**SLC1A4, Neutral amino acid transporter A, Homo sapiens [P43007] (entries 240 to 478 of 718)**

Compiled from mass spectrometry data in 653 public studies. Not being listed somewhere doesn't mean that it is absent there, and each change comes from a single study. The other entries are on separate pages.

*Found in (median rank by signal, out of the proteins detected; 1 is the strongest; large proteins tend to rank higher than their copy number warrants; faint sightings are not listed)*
- MEL202 R625G-DEG cells  #3700 of 7900 (1 study)
- valve interstitial cells  #3600 of 7600 (1 study)
- monocyte-derived mature dendritic cells  #2600 of 3900 (1 study)
- BT-474 cells  #3600 of 7700 (2 studies, 3400 to 3900)
- U-87 MG cells  #3600 of 7400 (3 studies, 1900 to 4100)
- skin  #2900 of 4700 (2 studies, 2700 to 3000)
- pluripotent stem cell-derived neurons  #2700 of 4100 (1 study)
- bone marrow plasma cells  #2600 of 3900 (1 study)
- HT-1080 cells  #3900 of 8500 (2 studies, 2900 to 4800)
- cerebral organoids  #3700 of 7700 (2 studies, 3400 to 3900)
- A549-hACE2 cells  #3400 of 6700 (1 study)
- KM12 cells  #2800 of 4300 (1 study)
- iPSC-derived astrocytes  #3500 of 6800 (3 studies, 1600 to 3700)
- LX-2 cells  #3600 of 7300 (2 studies, 2700 to 4500)
- THP-1 cells (Homo sapiens with Semliki Forest virus)  #3000 of 4900 (1 study)
- BT-20 cells  #3400 of 6000 (2 studies, 2700 to 4000)
- IMR-90 cells  #3800 of 7500 (1 study)
- ME-1 cells  #3300 of 5800 (1 study)
- HEK293A cells  #2900 of 4400 (1 study)
- enteroids  #3500 of 6300 (1 study)
- A549 cells (Homo sapiens with Human adenovirus C serotype 5)  #3300 of 5600 (1 study)
- melanoma  #3800 of 7300 (1 study)
- OV81.2 cells  #3800 of 7200 (1 study)
- PSN1 cells  #4200 of 8900 (1 study)
- LNCaP AI cells  #3700 of 6700 (1 study)
- colon mucosa  #3000 of 4600 (2 studies, 2900 to 3200)
- Huh7 cells (Homo sapiens with SARS coronavirus)  #3600 of 6500 (1 study)
- placenta barrier model  #3800 of 7000 (1 study)
- cervical squamous cell carcinoma cells  #3600 of 6300 (1 study)
- aortic smooth muscle cells  #3300 of 5300 (1 study)
- mesenchymal stem cells  #3600 of 6300 (3 studies, 1600 to 3800)
- lung tumor  #3700 of 6800 (2 studies, 3600 to 3900)
- JeKo-1 cells  #3400 of 5500 (1 study)
- T-REx-293 cells  #4400 of 8900 (1 study)
- MRC-5 cells (Homo sapiens with Simian adenovirus Y25 with Severe acute respiratory syndrome coronavirus 2)  #3600 of 5900 (1 study)
- mesangial cells  #3800 of 6800 (1 study)
- NALM-6 cells  #4200 of 8100 (1 study)
- HEL92.1.7 cells  #3600 of 5800 (1 study)
- OVCAR-3 cells  #4300 of 8700 (2 studies, 3800 to 4900)
- BT-549 cells  #3900 of 7000 (1 study)
- lymphoma cell lines  #4500 of 9100 (1 study)
- BLM cells  #4200 of 7700 (1 study)
- HFFF-TERT fibroblasts (Homo sapiens with Human betaherpesvirus 5)  #4200 of 7800 (1 study)
- synovial membrane  #4000 of 7000 (1 study)
- Hep3B2.1-7 cells  #3900 of 6600 (1 study)
- MIA PaCa-2 cells  #3900 of 6800 (3 studies, 3200 to 5200)
- colon  #3600 of 5600 (2 studies, 2700 to 4500)
- liver endothelial cells  #4400 of 8400 (1 study)
- SK-OV-3 cells  #3300 of 4900 (1 study)
- MEG-01 cells  #4100 of 7400 (1 study)
- Merkel cell carcinoma xenograft tumor (Homo sapiens with Mus musculus)  #5000 of 11000 (1 study)
- breast tumor  #3900 of 6700 (1 study)
- A431 cells  #4300 of 7900 (3 studies, 2400 to 5500)
- LP-1 cells  #4400 of 8100 (1 study)
- MDA-MB-231 cells  #4700 of 9300 (4 studies, 3800 to 5600)
- SW620 cells  #4100 of 7200 (2 studies, 4000 to 4200)
- PC-3 cells  #4200 of 7500 (5 studies, 1500 to 6300)
- MCF-7 cells  #4200 of 7300 (6 studies, 2300 to 5200)
- colon goblet cells  #4000 of 6800 (1 study)
- HEK293 cells  #4100 of 7200 (19 studies, middle half 3900 to 4900)
- HAP1 cells  #4200 of 7100 (7 studies, 2700 to 5700)
- MRC-5 cells  #3800 of 5900 (1 study)
- pelvis  #3700 of 5400 (1 study)
- HMC3 cells  #4500 of 8100 (2 studies, 4400 to 4500)
- prostate cancer organoids  #4200 of 7100 (1 study)
- HFF-1 cells  #4200 of 7200 (2 studies, 3500 to 4900)
- dermal microvascular endothelial cells  #4000 of 6500 (1 study)
- KM12C cells  #4100 of 6800 (1 study)
- MCF10A cells  #4500 of 7800 (2 studies, 3300 to 5600)
- vertebra  #3800 of 5700 (1 study)
- neurons  #3800 of 5800 (1 study)
- gastric cancer cell lines  #4400 of 7500 (1 study)
- peripheral blood leukemia cells  #3800 of 5600 (1 study)
- medulloblastoma  #4500 of 7700 (2 studies, 4300 to 4600)
- KM12SM cells  #4200 of 6700 (1 study)
- HEK293T cells  #4300 of 7200 (12 studies, middle half 4100 to 5000)
- A549 cells (Homo sapiens with Influenza A virus)  #4800 of 8800 (2 studies, 3600 to 6000)
- HCT-15 cells  #3900 of 5900 (2 studies, 3600 to 4300)
- medulloblastoma tumor  #4700 of 8300 (1 study)
- PEO1 cells  #4100 of 6300 (1 study)
- PANC-1 cells  #4700 of 8400 (1 study)
- HFFF-TERT fibroblasts (Homo sapiens with human cytomegalovirus)  #4400 of 7300 (1 study)
- thoracic aorta  #4300 of 6800 (1 study)
- HaCaT cells (Homo sapiens with Human alphaherpesvirus 1)  #4200 of 6600 (1 study)
- SK-BR-3 cells  #3900 of 5600 (1 study)
- SNU-423 cells  #4200 of 6600 (1 study)
- DU145 cells  #4100 of 6000 (1 study)
- double-positive cells  #4000 of 5800 (1 study)
- lung  #5200 of 9800 (2 studies, 4600 to 5800)
- SW1990 cells  #4400 of 7000 (1 study)
- H441 cells  #4700 of 7700 (2 studies, 4200 to 5200)
- PLB-985 cells  #4100 of 5900 (1 study)
- SU.86.86 cells  #4800 of 7900 (1 study)
- RKO cells  #4700 of 7400 (1 study)
- blood outgrowth endothelial cells  #5000 of 8300 (1 study)
- HT-29 cells  #5300 of 9400 (2 studies, 4800 to 5800)
- KCNR cells  #5100 of 8700 (1 study)
- HUVEC  #5200 of 8900 (2 studies, 5000 to 5400)
- TEX cells  #4500 of 6800 (1 study)
- QBI-293 cells  #4600 of 7000 (1 study)
- SH-SY5Y cells  #4900 of 8000 (6 studies, 3300 to 6400)
- NCI-H1568 cells  #4700 of 7200 (1 study)
- LS1034 cells  #4900 of 7900 (1 study)
- metastatic pancreatic ductal adenocarcinoma tumor  #4700 of 7000 (1 study)
- Huh7 cells (Homo sapiens with MERS coronavirus)  #4700 of 6900 (1 study)
- cancer cell lines  #4800 of 7300 (1 study)
- kidney tubular epithelial cells  #5400 of 9200 (1 study)
- iPSC-derived neuronal cells  #5000 of 7600 (1 study)
- cardiac endothelial cells  #5300 of 8400 (1 study)
- giant cell tumor of bone cells  #4800 of 7000 (1 study)
- LM2 cells  #5000 of 7400 (1 study)
- liver metastasis  #4900 of 7000 (1 study)
- HCT116 cells  #5700 of 9000 (3 studies, 2800 to 6000)
- TT cells  #5400 of 8100 (1 study)
- endothelial colony forming cells  #5500 of 8300 (1 study)
- pancreatic tumor  #5500 of 8200 (2 studies, 5200 to 5900)
- lung endothelial cells  #5700 of 8500 (1 study)
- SK-MEL-147 cells  #5500 of 8000 (1 study)
- MAST109 cells  #5800 of 8700 (1 study)
- Mast97 cells  #5900 of 8700 (1 study)
- kidney endothelial cells  #5800 of 8500 (1 study)
- ARPE-19 cells  #5800 of 8300 (1 study)
- HEK293 Flp-In cells  #5800 of 8400 (1 study)

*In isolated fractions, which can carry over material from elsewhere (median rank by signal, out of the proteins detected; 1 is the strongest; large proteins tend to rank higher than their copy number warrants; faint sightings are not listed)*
- MM.1S cells, cell surface  #7 of 2900 (1 study)
- KOPN-8 cells, cell surface  #34 of 2100 (1 study)
- L363 cells, cell surface  #43 of 3000 (1 study)
- myeloma cell lines, cell surface  #24 of 850 (1 study)
- RPMI 8226 cells, cell surface  #48 of 2900 (2 studies, 29 to 67)
- SEM cells, cell surface  #50 of 2400 (1 study)
- ARH-77 cells, cell surface  #52 of 2500 (1 study)
- plasma cells, cell surface  #64 of 3500 (1 study)
- K562 cells, lysosomal insoluble fraction  #75 of 3600 (1 study)
- BJAB cells, cell surface  #40 of 940 (1 study)
- SUP-B15 cells, cell surface  #65 of 2300 (1 study)
- CD138+ myeloma plasma cells, cell surface  #25 of 330 (1 study)
- AMO-1 cells, cell surface  #74 of 2600 (3 studies, 69 to 110)
- B-ALL cell lines, cell surface  #40 of 750 (1 study)
- RS4;11 cells, cell surface  #86 of 2600 (1 study)
- BEL-1 cells, cell surface  #93 of 2300 (1 study)
- REH cells, cell surface  #93 of 2300 (1 study)
- TOM-1 cells, cell surface  #95 of 2300 (1 study)
- natural killer cells, extracellular vesicles  #60 of 700 (1 study)
- HF-TERT fibroblasts, cell surface (Homo sapiens with human cytomegalovirus)  #99 of 1700 (1 study)
- BV-173 cells, cell surface  #120 of 2500 (1 study)
- NBL-S cells, plasma membrane  #210 of 4800 (1 study)
- MOLM-14 cells, extracellular vesicles  #160 of 2800 (1 study)
- caudate nucleus, extracellular vesicles  #100 of 840 (1 study)
- lung adenocarcinoma cell lines, membranes  #170 of 2200 (1 study)
- 786-O cells, extracellular vesicles  #100 of 690 (1 study)
- EBV B lymphoblastoid cells, cell surface  #220 of 2700 (1 study)
- pancreatic stellate cells, cell surface  #180 of 1800 (1 study)
- MT-2 cells, extracellular vesicles (Homo sapiens with human T-lymphotropic virus 1)  #110 of 570 (1 study)
- Ewing sarcoma xenograft tumors, plasma membrane (Homo sapiens with Mus musculus)  #200 of 1800 (1 study)
- myeloma plasma cells, cell surface  #210 of 2000 (1 study)
- THP-1 cells, cell surface  #110 of 540 (1 study)
- NB-EBC1 cells, plasma membrane  #340 of 5000 (1 study)
- hippocampus, extracellular vesicles  #140 of 870 (1 study)
- B cells, cell surface (Homo sapiens with Human gammaherpesvirus 4)  #100 of 410 (1 study)
- HaCaT cells, cell surface  #170 of 1100 (1 study)
- LAPC-4 cells, extracellular vesicles  #400 of 5600 (1 study)
- Jurkat cells, extracellular vesicles  #340 of 4100 (2 studies, 340 to 350)
- prefrontal cortex, extracellular vesicles  #160 of 820 (1 study)
- brain, extracellular vesicles  #270 of 2400 (2 studies, 180 to 360)
- SH-SY5Y cells, plasma membrane  #380 of 4600 (1 study)
- A3.01 cells, extracellular vesicles  #160 of 770 (1 study)
- HFFF-TERT fibroblasts, cell surface  #250 of 1900 (2 studies, 190 to 300)
- T128 cells, cell surface  #310 of 2800 (1 study)
- CD4+ T cells, extracellular vesicles  #190 of 1000 (1 study)
- SH-SY5Y cells, cell surface  #290 of 2300 (1 study)
- prefrontal cortex, large extracellular vesicles  #200 of 1100 (1 study)
- MIA PaCa-2 cells, cell surface  #240 of 1300 (1 study)
- IMR-5 cells, plasma membrane  #430 of 4500 (1 study)
- NLF cells, plasma membrane  #470 of 4300 (1 study)
- K562 cells, extracellular vesicles  #300 of 1700 (2 studies, 270 to 320)
- primary NK cells, extracellular vesicles  #300 of 1700 (1 study)
- C91/PL cells, virions (Homo sapiens with Human T-lymphotropic virus 1)  #340 of 2100 (1 study)
- HIPEC cells, extracellular vesicles  #360 of 2200 (1 study)
- cardiac progenitor cells, extracellular vesicles  #240 of 880 (1 study)
- iPSC-derived astrocytes, extracellular vesicles  #500 of 3600 (1 study)
- HIPEC cells, extracellular vesicles (Homo sapiens with Human betaherpesvirus 5)  #400 of 2300 (1 study)
- OMM2.5 cells, extracellular vesicles  #340 of 1600 (1 study)
- HepG2 cells, mitochondria  #360 of 1700 (1 study)
- AGS cells, extracellular vesicles (Homo sapiens with Helicobacter pylori)  #370 of 1600 (1 study)
- middle frontal gyrus, membranes  #380 of 1700 (1 study)
- spinal cord, synaptoneurosomes  #720 of 5500 (1 study)
- iPSC-derived astrocytes, extracellular vesicles (Homo sapiens with JC polyomavirus)  #610 of 3600 (1 study)
- MIHA cells, extracellular vesicles  #430 of 1800 (1 study)
- neuroblastoma xenograft, plasma membrane  #670 of 4300 (1 study)
- P493-6 cells, membranes  #560 of 2700 (1 study)
- vascular smooth muscle cells, extracellular vesicles  #670 of 3900 (1 study)
- metastatic melanoma tissue, extracellular vesicles  #860 of 6000 (1 study)
- Kelly cells, plasma membrane  #720 of 3400 (1 study)
- HEK293T cells, extracellular vesicles  #600 of 2300 (4 studies, 470 to 1000)
- N/TERT keratinocytes, cell surface  #690 of 2800 (1 study)
- ARPE-19 cells, early endosomes  #670 of 2600 (1 study)
- K562 cells, lysosomes  #850 of 3700 (1 study)
- NGP cells, plasma membrane  #1100 of 5500 (1 study)
- brain white matter, myelin  #1000 of 4600 (1 study)
- HEK293 cells, mitochondria  #1400 of 7000 (2 studies, 1200 to 1600)
- U2OS cells, mitochondrial membranes  #1000 of 3600 (1 study)
- angular gyrus, Sarkosyl-soluble fraction  #1100 of 4000 (1 study)
- glioblastoma cells, mitochondria-associated membranes  #1600 of 7500 (1 study)
- SK-N-BE(2)-C cells, plasma membrane  #1300 of 4900 (1 study)
- retina, lysis buffer extract  #1300 of 4400 (1 study)
- IMR-90 cells, soluble fraction  #1600 of 7100 (1 study)
- cerebral cortex, synaptoneurosomes  #1400 of 5400 (1 study)
- A549 cells, early endosomes (Homo sapiens with Influenza A virus)  #2200 of 7400 (1 study)

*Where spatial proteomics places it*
- plasma membrane  Flp-In 293 cells, MRC-5 cells, fibroblasts, HFFF2 cells, U2OS cells, HCC827 cells, NCI-H322 cells, U251 cells, HEK293 cells, iNeurons, CFBE41o- cells, A549 cells

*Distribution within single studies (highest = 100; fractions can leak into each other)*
- skin cancer cell lines 100, bone cancer cell lines 80, haematopoietic and lymphoid cancer cell lines 42, liver cancer cell lines 37, down to autonomic ganglia cancer cell lines 14
- hCMEC/D3 cells plasma membrane 100, hCMEC/D3 cells crude membranes 56, HBMEC/ciB cells plasma membrane 11, HBMEC/ciB cells crude membranes 9
- HCC1419 cells 100, HCC1143 cells 68, BT-20 cells 64, T47D cells 63, down to MCF7 cells 24
- SUM185PE cells 100, MDA-MB-453 cells 61, MDA-MB-468 cells 44, HCC1599 cells 38, down to HCC1937 cells 20
- foreskin fibroblasts 100, embryoid bodies 8, induced pluripotent stem cells 7
- SEM cells cell surface 100, KOPN-8 cells cell surface 83, TOM-1 cells cell surface 60, SUP-B15 cells cell surface 49, down to EBV B lymphoblastoid cells cell surface 14
- U-937 cells 100, PL-21 cells 85, MV4-11 cells 84, RS4;11 cells 78, down to UT-7 cells 6
- SK-MEL-3 cells 100, G-361 cells 85, SH-4 cells 48, RPMI-7951 cells 28, down to SK-MEL-1 cells 17
- Kasumi-10 cells 100, DND-41 cells 73, P12-ICHIKAWA cells 54, ALL-SIL cells 52, down to MN-60 cells 16
- COR-L24 cells 100, KYSE-270 cells 12, SU.86.86 cells 6, TT cells 5
- iPSC-derived endothelial cells 100, HUVEC 6, induced pluripotent stem cells 2
- CAL-33 cells 100, Jurkat cells 75, HEK293T cells 12, SK-N-AS cells 6
- U2OS cells 100, RPE1 cells 41, HEK293T cells 25, HCT116 cells 17
- SNU-387 cells 100, HepG2 cells 92, Huh7 cells 57, HLF cells 44, down to PH5CH hepatocytes 9
- SK-MEL-2 cells 100, K562 cells 29, Jurkat cells 24, LPS141 cells 23, down to NCI-H1975 cells 3
- U266 cells extracellular vesicles 100, MM.1S cells extracellular vesicles 88, H929 cells extracellular vesicles 6
- SNU-387 cells 100, HepG2 cells 94, Huh7 cells 57, HLF cells 44, down to PH5CH-LTm cells 9
- CaOV3 cells 100, SK-OV-3 cells 40, A2780 cells 21, OVSAHO cells 15
- fractions of neural stem cells: nucleus 100, whole 55, cytosol 37
- NOMO-1 cells 100, K562 cells 39, MOLM-16 cells 8
- fractions of MDA-MB-231 cells: large extracellular vesicles 100, small extracellular vesicles 84, motile vesicles 51, blebbisomes 34

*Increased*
- CR-1-31-B (10 nM, 36 h) vs DMSO — human A375 melanoma cells — 2.5-fold (n=4)
- BRAF-inhibitor-resistant A375R vs parental A375, both DMSO-treated — BRAF-inhibitor-resistant human A375R melanoma cells selected with PLX4032 vs human A375 melanoma cells — 2-fold (n=4)
- RTCB knockout vs non-targeting control, both pre-treated with interferon alpha — human A549 lung adenocarcinoma cells pre-treated with interferon alpha — 2.3-fold (n=4)
- tubercidin vs DMSO, SARS-CoV-2 infected — human A549-ACE2 cells — 1.5-fold (n=4)
- LPS (24 h) vs untreated — differentiated polarized monolayers of human ARPE-19 cells — 1.7-fold (n=3)
- osteogenic induction for 14 days vs growth medium (day 0), mock control cells — human ASC/TERT1 adipose-derived mesenchymal stem cells carrying an empty vector — 2.6-fold (n=3)
- EBV infection (2 days) vs uninfected — primary B cells isolated from human peripheral blood and cultured — 2.4-fold (n=3)
- EBV infection (4 days) vs uninfected — primary B cells isolated from human peripheral blood and cultured — 4.5-fold (n=3)
- EBV infection (7 days) vs uninfected — primary B cells isolated from human peripheral blood and cultured — 4.2-fold (n=3)
- EBV infection (14 days) vs uninfected — primary B cells isolated from human peripheral blood and cultured — 5.1-fold (n=3)